**OsJ_08674 (Trehalose 6-phosphate phosphatase), Oryza sativa**

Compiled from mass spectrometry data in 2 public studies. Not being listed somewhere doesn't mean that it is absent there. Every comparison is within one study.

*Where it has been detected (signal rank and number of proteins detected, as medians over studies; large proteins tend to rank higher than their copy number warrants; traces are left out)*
  seed; #1400 of 6000 (1 study)
  leaf; #2400 of 7700 (2 studies, 1800 to 3000)

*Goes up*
  150 mM NaCl (12 h) vs untreated [leaves of two-week-old hydroponically grown rice plants]: 1.8-fold (n=3)